# CELE_F13H8.11 – Lipase_GDSL domain-containing protein, Caenorhabditis elegans

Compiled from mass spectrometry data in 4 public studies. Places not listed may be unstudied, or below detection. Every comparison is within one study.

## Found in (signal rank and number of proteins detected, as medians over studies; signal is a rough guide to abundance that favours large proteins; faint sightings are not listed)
adult — rank 33 of 56 (1 study)

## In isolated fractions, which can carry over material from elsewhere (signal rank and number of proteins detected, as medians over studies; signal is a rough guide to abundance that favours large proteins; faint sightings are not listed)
whole-animal lysate, soluble fraction — rank 1200 of 4000 (1 study)

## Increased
whole adult C. elegans worms; day 5 vs day 1 of adulthood, wild type: 3-fold (n=4)
whole adult C. elegans worms; day 15 vs day 1 of adulthood, wild type: 3.2-fold (n=4)
whole adult C. elegans worms; daf-2(e1370) vs wild type, both at day 15 of adulthood: 4-fold (n=4)
whole adult Caenorhabditis elegans worms fed E. coli HT115; adult day 12 vs adult day 2, both control RNAi: 5-fold (n=5)